# Proteome of mouse embryonic fibroblasts ten days into OCT4/SOX2/KLF4 reprogramming (rows 1–302 of 2725)

Embryonic fibroblasts from Oct4-EGFP transgenic mice were transduced with retroviruses carrying Oct4, Sox2 and Klf4, the factors that convert somatic cells into induced pluripotent stem cells, together with an AKT-Mer fusion. AKT-Mer is a membrane-targeted AKT kinase fused to a modified estrogen receptor domain, so it switches on only when 4-hydroxytamoxifen is added. From day 3 the cells were grown in LIF-containing embryonic stem cell medium with either 4-hydroxytamoxifen or an ethanol vehicle, and were harvested on day 10. This page pools cultures with and without AKT activation.

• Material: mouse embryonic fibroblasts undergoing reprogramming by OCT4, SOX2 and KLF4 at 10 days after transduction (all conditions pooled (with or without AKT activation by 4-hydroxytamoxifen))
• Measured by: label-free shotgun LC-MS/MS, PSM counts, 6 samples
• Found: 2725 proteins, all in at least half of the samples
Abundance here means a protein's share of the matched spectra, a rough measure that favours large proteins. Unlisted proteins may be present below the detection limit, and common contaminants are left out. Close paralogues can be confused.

| Symbol | Accession | Description | Abundance (%) |
| --- | --- | --- | --- |
| Plec | Q9QXS1 | Plectin | 1.1 |
| Flnb | Q80X90 | Filamin-B | 1 |
| Myh9 | Q8VDD5 | Myosin-9 | 0.85 |
| Actb | P60710 | Actin, cytoplasmic 1 | 0.79 |
| Vim | P20152 | Vimentin | 0.7 |
| Dync1h1 | Q9JHU4 | Cytoplasmic dynein 1 heavy chain 1 | 0.66 |
| Sptan1 | P16546 | Spectrin alpha chain, non-erythrocytic 1 | 0.58 |
| Flna | Q8BTM8 | Filamin-A | 0.58 |
| Sptbn1 | Q62261 | Spectrin beta chain, non-erythrocytic 1 | 0.53 |
| Hsp90ab1 | P11499 | Heat shock protein HSP 90-beta | 0.51 |
| Pkm | P52480 | Pyruvate kinase PKM | 0.47 |
| Hsp90aa1 | P07901 | Heat shock protein HSP 90-alpha | 0.46 |
| Eef1a1 | P10126 | Elongation factor 1-alpha 1 | 0.46 |
| Tubb4b | P68372 | Tubulin beta-4B chain | 0.46 |
| Tubb5 | P99024 | Tubulin beta-5 chain | 0.45 |
| Tubb2a | Q7TMM9 | Tubulin beta-2A chain | 0.45 |
| Tubb2b | Q9CWF2 | Tubulin beta-2B chain | 0.44 |
| Actn4 | P57780 | Alpha-actinin-4 | 0.43 |
| Cltc | Q68FD5 | Clathrin heavy chain 1 | 0.43 |
| Acta2 | P62737 | Actin, aortic smooth muscle | 0.42 |
| Eno1 | P17182 | Alpha-enolase | 0.42 |
| Tln1 | P26039 | Talin-1 | 0.4 |
| Gapdh | P16858 | Glyceraldehyde-3-phosphate dehydrogenase | 0.39 |
| Tubb4a | Q9D6F9 | Tubulin beta-4A chain | 0.39 |
| Tuba1a | P68369 | Tubulin alpha-1A chain | 0.39 |
| Hspa8 | P63017 | Heat shock cognate 71 kDa protein | 0.39 |
| Ldha | P06151 | L-lactate dehydrogenase A chain | 0.38 |
| Eef2 | P58252 | Elongation factor 2 | 0.37 |
| Tuba1c | P68373 | Tubulin alpha-1C chain | 0.36 |
| Myh10 | Q61879 | Myosin-10 | 0.36 |
| Actn1 | Q7TPR4 | Alpha-actinin-1 | 0.35 |
| Hspa5 | P20029 | Endoplasmic reticulum chaperone BiP | 0.35 |
| Tuba4a | P68368 | Tubulin alpha-4A chain | 0.34 |
| Lmna | P48678 | Prelamin-A/C | 0.34 |
| Anxa6 | P14824 | Annexin A6 | 0.33 |
| Anxa2 | P07356 | Annexin A2 | 0.32 |
| Hsp90b1 | P08113 | Endoplasmin | 0.31 |
| Vcp | Q01853 | Transitional endoplasmic reticulum ATPase | 0.3 |
| Msn | P26041 | Moesin | 0.3 |
| P4hb | P09103 | Protein disulfide-isomerase | 0.3 |
| Pdia3 | P27773 | Protein disulfide-isomerase A3 | 0.29 |
| Iqgap1 | Q9JKF1 | Ras GTPase-activating-like protein IQGAP1 | 0.29 |
| Uba1 | Q02053 | Ubiquitin-like modifier-activating enzyme 1 | 0.28 |
| Fasn | P19096 | Fatty acid synthase | 0.28 |
| Vcl | Q64727 | Vinculin | 0.27 |
| Serpinh1 | P19324 | Serpin H1 | 0.26 |
| Myof | Q69ZN7 | Myoferlin | 0.26 |
| Hspd1 | P63038 | 60 kDa heat shock protein, mitochondrial | 0.25 |
| Dpysl3 | Q62188 | Dihydropyrimidinase-related protein 3 | 0.24 |
| Pgk1 | P09411 | Phosphoglycerate kinase 1 | 0.23 |
| Anxa1 | P10107 | Annexin A1 | 0.23 |
| Atp5f1b | P56480 | ATP synthase F(1) complex catalytic subunit beta, mitochondrial | 0.23 |
| Calr | P14211 | Calreticulin | 0.23 |
| Tubb6 | Q922F4 | Tubulin beta-6 chain | 0.23 |
| Tuba8 | Q9JJZ2 | Tubulin alpha-8 chain | 0.22 |
| Atp5f1a | Q03265 | ATP synthase F(1) complex subunit alpha, mitochondrial | 0.22 |
| Rrbp1 | Q99PL5 | Ribosome-binding protein 1 | 0.22 |
| Aldh2 | P47738 | Aldehyde dehydrogenase, mitochondrial | 0.21 |
| Gsn | P13020 | Gelsolin | 0.2 |
| Gdi2 | Q61598 | Rab GDP dissociation inhibitor beta | 0.19 |
| Epb41l2 | O70318 | Band 4.1-like protein 2 | 0.19 |
| Ephx1 | Q9D379 | Epoxide hydrolase 1 | 0.19 |
| Mdh2 | P08249 | Malate dehydrogenase, mitochondrial | 0.19 |
| Eno3 | P21550 | Beta-enolase | 0.19 |
| Flnc | Q8VHX6 | Filamin-C | 0.19 |
| Aldh3a1 | P47739 | Aldehyde dehydrogenase, dimeric NADP-preferring | 0.19 |
| Pfn1 | P62962 | Profilin-1 | 0.18 |
| Aldoa | P05064 | Fructose-bisphosphate aldolase A | 0.18 |
| Lap3 | Q9CPY7 | Cytosol aminopeptidase | 0.18 |
| Gsto1 | O09131 | Glutathione S-transferase omega-1 | 0.17 |
| Dpysl2 | O08553 | Dihydropyrimidinase-related protein 2 | 0.17 |
| Anxa5 | P48036 | Annexin A5 | 0.17 |
| Ap2b1 | Q9DBG3 | AP-2 complex subunit beta | 0.17 |
| Ganab | Q8BHN3 | Neutral alpha-glucosidase AB | 0.17 |
| Hspa4 | Q61316 | Heat shock 70 kDa protein 4 | 0.17 |
| Hnrnpk | P61979 | Heterogeneous nuclear ribonucleoprotein K | 0.17 |
| Hspa9 | P38647 | Stress-70 protein, mitochondrial | 0.17 |
| Prdx1 | P35700 | Peroxiredoxin-1 | 0.17 |
| H4c1 | P62806 | Histone H4 | 0.16 |
| Atp2a2 | O55143 | Sarcoplasmic/endoplasmic reticulum calcium ATPase 2 | 0.16 |
| Atp1a1 | Q8VDN2 | Sodium/potassium-transporting ATPase subunit alpha-1 | 0.16 |
| Glud1 | P26443 | Glutamate dehydrogenase 1, mitochondrial | 0.16 |
| Hnrnpm | Q9D0E1 | Heterogeneous nuclear ribonucleoprotein M | 0.16 |
| Hdlbp | Q8VDJ3 | Vigilin | 0.16 |
| Lgals1 | P16045 | Galectin-1 | 0.16 |
| Pdia4 | P08003 | Protein disulfide-isomerase A4 | 0.16 |
| Col1a1 | P11087 | Collagen alpha-1(I) chain | 0.16 |
| Pls3 | Q99K51 | Plastin-3 | 0.16 |
| Rdx | P26043 | Radixin | 0.15 |
| Gpi | P06745 | Glucose-6-phosphate isomerase | 0.15 |
| Eif4a1 | P60843 | Eukaryotic initiation factor 4A-I | 0.15 |
| Slc25a4 | P48962 | ADP/ATP translocase 1 | 0.15 |
| Ckap4 | Q8BMK4 | Cytoskeleton-associated protein 4 | 0.15 |
| Macf1 | Q9QXZ0 | Microtubule-actin cross-linking factor 1, isoforms 1/2/3/4 | 0.15 |
| Copa | Q8CIE6 | Coatomer subunit alpha | 0.15 |
| Aco2 | Q99KI0 | Aconitate hydratase, mitochondrial | 0.15 |
| Cand1 | Q6ZQ38 | Cullin-associated NEDD8-dissociated protein 1 | 0.15 |
| Snd1 | Q78PY7 | Staphylococcal nuclease domain-containing protein 1 | 0.14 |
| Eef1g | Q9D8N0 | Elongation factor 1-gamma | 0.14 |
| Ppp2r1a | Q76MZ3 | Serine/threonine-protein phosphatase 2A 65 kDa regulatory subunit A alpha isoform | 0.14 |
| Hk1 | P17710 | Hexokinase-1 | 0.14 |
| Rpn1 | Q91YQ5 | Dolichyl-diphosphooligosaccharide--protein glycosyltransferase subunit 1 | 0.14 |
| Crym | O54983 | Ketimine reductase mu-crystallin | 0.14 |
| Slc25a5 | P51881 | ADP/ATP translocase 2 | 0.14 |
| Cct2 | P80314 | T-complex protein 1 subunit beta | 0.14 |
| Ywhae | P62259 | 14-3-3 protein epsilon | 0.14 |
| Rps3 | P62908 | Small ribosomal subunit protein uS3 | 0.14 |
| Pgd | Q9DCD0 | 6-phosphogluconate dehydrogenase, decarboxylating | 0.14 |
| Psmd2 | Q8VDM4 | 26S proteasome non-ATPase regulatory subunit 2 | 0.14 |
| Acly | Q91V92 | ATP-citrate synthase | 0.14 |
| Ckb | Q04447 | Creatine kinase B-type | 0.14 |
| Canx | P35564 | Calnexin | 0.14 |
| Rps4x | P62702 | Small ribosomal subunit protein eS4 | 0.14 |
| Cct7 | P80313 | T-complex protein 1 subunit eta | 0.14 |
| Tkt | P40142 | Transketolase | 0.14 |
| Kpnb1 | P70168 | Importin subunit beta-1 | 0.14 |
| Cyb5r3 | Q9DCN2 | NADH-cytochrome b5 reductase 3 | 0.13 |
| Rnf213 | E9Q555 | E3 ubiquitin-protein ligase RNF213 | 0.13 |
| Eprs1 | Q8CGC7 | Bifunctional glutamate/proline--tRNA ligase | 0.13 |
| Ddx39b | Q9Z1N5 | Spliceosome RNA helicase Ddx39b | 0.13 |
| Ddx5 | Q61656 | Probable ATP-dependent RNA helicase DDX5 | 0.13 |
| Cct3 | P80318 | T-complex protein 1 subunit gamma | 0.13 |
| Ncl | P09405 | Nucleolin | 0.13 |
| Ezr | P26040 | Ezrin | 0.13 |
| Idh2 | P54071 | Isocitrate dehydrogenase [NADP], mitochondrial | 0.13 |
| Capn2 | O08529 | Calpain-2 catalytic subunit | 0.13 |
| Lmnb1 | P14733 | Lamin-B1 | 0.13 |
| Calu | O35887 | Calumenin | 0.13 |
| Ap1b1 | O35643 | AP-1 complex subunit beta-1 | 0.13 |
| Uggt1 | Q6P5E4 | UDP-glucose:glycoprotein glucosyltransferase 1 | 0.13 |
| Hspa2 | P17156 | Heat shock-related 70 kDa protein 2 | 0.12 |
| Rpl4 | Q9D8E6 | Large ribosomal subunit protein uL4 | 0.12 |
| Myo1c | Q9WTI7 | Unconventional myosin-Ic | 0.12 |
| Hnrnpu | Q8VEK3 | Heterogeneous nuclear ribonucleoprotein U | 0.12 |
| Wdr1 | O88342 | WD repeat-containing protein 1 | 0.12 |
| Rpl5 | P47962 | Large ribosomal subunit protein uL18 | 0.12 |
| Cct5 | P80316 | T-complex protein 1 subunit epsilon | 0.12 |
| Pdia6 | Q922R8 | Protein disulfide-isomerase A6 | 0.12 |
| H2bc3 | Q64475 | Histone H2B type 1-B | 0.12 |
| Hyou1 | Q9JKR6 | Hypoxia up-regulated protein 1 | 0.12 |
| Pabpc1 | P29341 | Polyadenylate-binding protein 1 | 0.12 |
| Dhx9 | O70133 | ATP-dependent RNA helicase A | 0.12 |
| Cct8 | P42932 | T-complex protein 1 subunit theta | 0.12 |
| Rack1 | P68040 | Small ribosomal subunit protein RACK1 | 0.12 |
| Dars1 | Q922B2 | Aspartate--tRNA ligase, cytoplasmic | 0.12 |
| Rnh1 | Q91VI7 | Ribonuclease inhibitor | 0.12 |
| Sdha | Q8K2B3 | Succinate dehydrogenase [ubiquinone] flavoprotein subunit, mitochondrial | 0.12 |
| Pdcd6ip | Q9WU78 | Programmed cell death 6-interacting protein | 0.12 |
| Tpm4 | Q6IRU2 | Tropomyosin alpha-4 chain | 0.12 |
| Cct6a | P80317 | T-complex protein 1 subunit zeta | 0.12 |
| Atic | Q9CWJ9 | Bifunctional purine biosynthesis protein ATIC | 0.12 |
| Rps3a | P97351 | Small ribosomal subunit protein eS1 | 0.12 |
| Anxa3 | O35639 | Annexin A3 | 0.11 |
| Copg1 | Q9QZE5 | Coatomer subunit gamma-1 | 0.11 |
| Stip1 | Q60864 | Stress-induced-phosphoprotein 1 | 0.11 |
| Col1a2 | Q01149 | Collagen alpha-2(I) chain | 0.11 |
| Prep | Q9QUR6 | Prolyl endopeptidase | 0.11 |
| Map4 | P27546 | Microtubule-associated protein 4 | 0.11 |
| Hnrnpa3 | Q8BG05 | Heterogeneous nuclear ribonucleoprotein A3 | 0.11 |
| Kif5b | Q61768 | Kinesin-1 heavy chain | 0.11 |
| Rpl3 | P27659 | Large ribosomal subunit protein uL3 | 0.11 |
| Clic4 | Q9QYB1 | Chloride intracellular channel protein 4 | 0.11 |
| Clic1 | Q9Z1Q5 | Chloride intracellular channel protein 1 | 0.11 |
| Pc | Q05920 | Pyruvate carboxylase, mitochondrial | 0.11 |
| Tcp1 | P11983 | T-complex protein 1 subunit alpha | 0.11 |
| Nme2 | Q01768 | Nucleoside diphosphate kinase B | 0.11 |
| Pgam1 | Q9DBJ1 | Phosphoglycerate mutase 1 | 0.11 |
| Rps2 | P25444 | Small ribosomal subunit protein uS5 | 0.11 |
| Hnrnpa2b1 | O88569 | Heterogeneous nuclear ribonucleoproteins A2/B1 | 0.11 |
| Hadha | Q8BMS1 | Trifunctional enzyme subunit alpha, mitochondrial | 0.11 |
| G6pdx | Q00612 | Glucose-6-phosphate 1-dehydrogenase X | 0.11 |
| P4ha1 | Q60715 | Prolyl 4-hydroxylase subunit alpha-1 | 0.11 |
| Tpi1 | P17751 | Triosephosphate isomerase | 0.11 |
| Nedd4 | P46935 | E3 ubiquitin-protein ligase NEDD4 | 0.11 |
| Cs | Q9CZU6 | Citrate synthase, mitochondrial | 0.11 |
| Ppia | P17742 | Peptidyl-prolyl cis-trans isomerase A | 0.11 |
| Rpl6 | P47911 | Large ribosomal subunit protein eL6 | 0.11 |
| Ehd1 | Q9WVK4 | EH domain-containing protein 1 | 0.1 |
| Ap2a2 | P17427 | AP-2 complex subunit alpha-2 | 0.1 |
| Ddb1 | Q3U1J4 | DNA damage-binding protein 1 | 0.1 |
| Gvin1 | Q80SU7 | Interferon-induced very large GTPase 1 | 0.1 |
| Idh1 | O88844 | Isocitrate dehydrogenase [NADP] cytoplasmic | 0.1 |
| Cfl1 | P18760 | Cofilin-1 | 0.1 |
| Eif3a | P23116 | Eukaryotic translation initiation factor 3 subunit A | 0.1 |
| Me1 | P06801 | NADP-dependent malic enzyme | 0.1 |
| Col3a1 | P08121 | Collagen alpha-1(III) chain | 0.1 |
| Psmc2 | P46471 | 26S proteasome regulatory subunit 7 | 0.1 |
| Cap1 | P40124 | Adenylyl cyclase-associated protein 1 | 0.1 |
| Akap12 | Q9WTQ5 | A-kinase anchor protein 12 | 0.1 |
| Hmgb1 | P63158 | High mobility group protein B1 | 0.1 |
| Vars1 | Q9Z1Q9 | Valine--tRNA ligase | 0.1 |
| Cct4 | P80315 | T-complex protein 1 subunit delta | 0.1 |
| Ipo5 | Q8BKC5 | Importin-5 | 0.099 |
| Ddx17 | Q501J6 | Probable ATP-dependent RNA helicase DDX17 | 0.099 |
| Ctnna1 | P26231 | Catenin alpha-1 | 0.099 |
| Trim28 | Q62318 | Transcription intermediary factor 1-beta | 0.099 |
| Vat1 | Q62465 | Synaptic vesicle membrane protein VAT-1 homolog | 0.098 |
| Pcbp1 | P60335 | Poly(rC)-binding protein 1 | 0.098 |
| Akt1 | P31750 | RAC-alpha serine/threonine-protein kinase | 0.098 |
| Rpn2 | Q9DBG6 | Dolichyl-diphosphooligosaccharide--protein glycosyltransferase subunit 2 | 0.098 |
| Arcn1 | Q5XJY5 | Coatomer subunit delta | 0.098 |
| Actr3 | Q99JY9 | Actin-related protein 3 | 0.098 |
| Atp6v1a | P50516 | V-type proton ATPase catalytic subunit A | 0.097 |
| Psap | Q61207 | Prosaposin | 0.097 |
| Septin2 | P42208 | Septin-2 | 0.097 |
| Fscn1 | Q61553 | Fascin | 0.097 |
| Tgm2 | P21981 | Protein-glutamine gamma-glutamyltransferase 2 | 0.096 |
| Vwa5a | Q99KC8 | von Willebrand factor A domain-containing protein 5A | 0.096 |
| Esr1 | P19785 | Estrogen receptor | 0.096 |
| Scpep1 | Q920A5 | Retinoid-inducible serine carboxypeptidase | 0.096 |
| Copb2 | O55029 | Coatomer subunit beta' | 0.096 |
| Septin11 | Q8C1B7 | Septin-11 | 0.095 |
| Npepps | Q11011 | Puromycin-sensitive aminopeptidase | 0.095 |
| Rplp0 | P14869 | Large ribosomal subunit protein uL10 | 0.095 |
| Vdac1 | Q60932 | Non-selective voltage-gated ion channel VDAC1 | 0.095 |
| Hnrnph1 | O35737 | Heterogeneous nuclear ribonucleoprotein H | 0.094 |
| Ogdh | Q60597 | 2-oxoglutarate dehydrogenase complex component E1 | 0.094 |
| Txndc5 | Q91W90 | Thioredoxin domain-containing protein 5 | 0.094 |
| Hnrnpf | Q9Z2X1 | Heterogeneous nuclear ribonucleoprotein F | 0.093 |
| Psmd1 | Q3TXS7 | 26S proteasome non-ATPase regulatory subunit 1 | 0.093 |
| Hnrnpa1 | P49312 | Heterogeneous nuclear ribonucleoprotein A1 | 0.093 |
| Pnp | P23492 | Purine nucleoside phosphorylase | 0.093 |
| Matr3 | Q8K310 | Matrin-3 | 0.092 |
| Vps35 | Q9EQH3 | Vacuolar protein sorting-associated protein 35 | 0.092 |
| Sec31a | Q3UPL0 | Protein transport protein Sec31A | 0.092 |
| Niban2 | Q8R1F1 | Protein Niban 2 | 0.091 |
| Copb1 | Q9JIF7 | Coatomer subunit beta | 0.091 |
| Akr1b1 | P45376 | Aldo-keto reductase family 1 member B1 | 0.091 |
| Rtn4 | Q99P72 | Reticulon-4 | 0.091 |
| Tpm1 | P58771 | Tropomyosin alpha-1 chain | 0.091 |
| Ywhaz | P63101 | 14-3-3 protein zeta/delta | 0.09 |
| Uso1 | Q9Z1Z0 | General vesicular transport factor p115 | 0.09 |
| Rpl7 | P14148 | Large ribosomal subunit protein uL30 | 0.09 |
| Ddx3x | Q62167 | ATP-dependent RNA helicase DDX3X | 0.09 |
| Anxa8 | O35640 | Annexin A8 | 0.09 |
| Dstn | Q9R0P5 | Destrin | 0.089 |
| Xpo1 | Q6P5F9 | Exportin-1 | 0.089 |
| Ddx39a | Q8VDW0 | ATP-dependent RNA helicase DDX39A | 0.089 |
| Usp9x | P70398 | Ubiquitin carboxyl-terminal hydrolase 9X | 0.089 |
| Cryab | P23927 | Alpha-crystallin B chain | 0.089 |
| Ddx1 | Q91VR5 | ATP-dependent RNA helicase DDX1 | 0.089 |
| Ap2a1 | P17426 | AP-2 complex subunit alpha-1 | 0.089 |
| Cse1l | Q9ERK4 | Exportin-2 | 0.088 |
| Tagln2 | Q9WVA4 | Transgelin-2 | 0.088 |
| Eif4a2 | P10630 | Eukaryotic initiation factor 4A-II | 0.088 |
| Sfpq | Q8VIJ6 | Splicing factor, proline- and glutamine-rich | 0.088 |
| Gcn1 | E9PVA8 | Stalled ribosome sensor GCN1 | 0.087 |
| Gars1 | Q9CZD3 | Glycine--tRNA ligase | 0.087 |
| Arpc2 | Q9CVB6 | Actin-related protein 2/3 complex subunit 2 | 0.087 |
| Ahcy | P50247 | Adenosylhomocysteinase | 0.087 |
| Psmd3 | P14685 | 26S proteasome non-ATPase regulatory subunit 3 | 0.087 |
| Eif4g1 | Q6NZJ6 | Eukaryotic translation initiation factor 4 gamma 1 | 0.087 |
| Esd | Q9R0P3 | S-formylglutathione hydrolase | 0.087 |
| Ddx3y | Q62095 | ATP-dependent RNA helicase DDX3Y | 0.087 |
| Esyt1 | Q3U7R1 | Extended synaptotagmin-1 | 0.086 |
| Hnrnph2 | P70333 | Heterogeneous nuclear ribonucleoprotein H2 | 0.086 |
| Fkbp10 | Q61576 | Peptidyl-prolyl cis-trans isomerase FKBP10 | 0.086 |
| Paics | Q9DCL9 | Bifunctional phosphoribosylaminoimidazole carboxylase/phosphoribosylaminoimidazole succinocarboxamide synthetase | 0.085 |
| Ptbp1 | P17225 | Polypyrimidine tract-binding protein 1 | 0.085 |
| Serpinb1a | Q9D154 | Leukocyte elastase inhibitor A | 0.084 |
| Syncrip | Q7TMK9 | Heterogeneous nuclear ribonucleoprotein Q | 0.084 |
| Mvp | Q9EQK5 | Major vault protein | 0.084 |
| Iars1 | Q8BU30 | Isoleucine--tRNA ligase, cytoplasmic | 0.084 |
| Ssb | P32067 | Lupus La protein homolog | 0.084 |
| Rpl7a | P12970 | Large ribosomal subunit protein eL8 | 0.083 |
| Rars1 | Q9D0I9 | Arginine--tRNA ligase, cytoplasmic | 0.083 |
| Krt8 | P11679 | Keratin, type II cytoskeletal 8 | 0.082 |
| Lrp1 | Q91ZX7 | Prolow-density lipoprotein receptor-related protein 1 | 0.082 |
| Gnai2 | P08752 | Guanine nucleotide-binding protein G(i) subunit alpha-2 | 0.082 |
| Ugdh | O70475 | UDP-glucose 6-dehydrogenase | 0.082 |
| Eif2s3x | Q9Z0N1 | Eukaryotic translation initiation factor 2 subunit 3, X-linked | 0.082 |
| Ppib | P24369 | Peptidyl-prolyl cis-trans isomerase B | 0.081 |
| Rock2 | P70336 | Rho-associated protein kinase 2 | 0.081 |
| Eif5a | P63242 | Eukaryotic translation initiation factor 5A-1 | 0.081 |
| Itgb1 | P09055 | Integrin beta-1 | 0.081 |
| Tpm3 | P21107 | Tropomyosin alpha-3 chain | 0.08 |
| Iqgap2 | Q3UQ44 | Ras GTPase-activating-like protein IQGAP2 | 0.08 |
| Ywhaq | P68254 | 14-3-3 protein theta | 0.08 |
| Gdi1 | P50396 | Rab GDP dissociation inhibitor alpha | 0.08 |
| Prpf8 | Q99PV0 | Pre-mRNA-processing-splicing factor 8 | 0.08 |
| Arf5 | P84084 | ADP-ribosylation factor 5 | 0.08 |
| Pa2g4 | P50580 | Proliferation-associated protein 2G4 | 0.079 |
| Prdx2 | Q61171 | Peroxiredoxin-2 | 0.079 |
| Glg1 | Q61543 | Golgi apparatus protein 1 | 0.079 |
| Nucb1 | Q02819 | Nucleobindin-1 | 0.078 |
| Rpsa | P14206 | Small ribosomal subunit protein uS2 | 0.078 |
| Lars1 | Q8BMJ2 | Leucine--tRNA ligase, cytoplasmic | 0.078 |
| Anxa7 | Q07076 | Annexin A7 | 0.078 |
| Septin7 | O55131 | Septin-7 | 0.078 |
| Psmd11 | Q8BG32 | 26S proteasome non-ATPase regulatory subunit 11 | 0.078 |
| Adk | P55264 | Adenosine kinase | 0.078 |
| Ppp1ca | P62137 | Serine/threonine-protein phosphatase PP1-alpha catalytic subunit | 0.077 |
| Arf3 | P61205 | ADP-ribosylation factor 3 | 0.077 |
| Etfa | Q99LC5 | Electron transfer flavoprotein subunit alpha, mitochondrial | 0.077 |
| Pcbp2 | Q61990 | Poly(rC)-binding protein 2 | 0.077 |
| Ctsd | P18242 | Cathepsin D | 0.077 |
| Hnrnpl | Q8R081 | Heterogeneous nuclear ribonucleoprotein L | 0.076 |
| Rpl10a | P53026 | Large ribosomal subunit protein uL1 | 0.076 |
| Lrrc59 | Q922Q8 | Leucine-rich repeat-containing protein 59 | 0.075 |
| Tpm2 | P58774 | Tropomyosin beta chain | 0.075 |
| Rps11 | P62281 | Small ribosomal subunit protein uS17 | 0.075 |
| Psmc5 | P62196 | 26S proteasome regulatory subunit 8 | 0.075 |

The most abundant proteins are mostly cytoskeletal: plectin, filamins, non-muscle myosin-9, spectrins, vimentin and tubulins. Smooth muscle actin (Acta2) and the collagen chaperone Serpinh1 also rank high, showing that much of the culture still has fibroblast character at this stage. The values are each protein's share of all identified spectra, not absolute amounts. Because spectra are counted, very large proteins such as plectin and dynein heavy chain score higher than their molar abundance alone would justify. The six replicates are three wells per condition, all seeded from a single pooled fibroblast preparation made from mixed embryos, so they are not independent animals.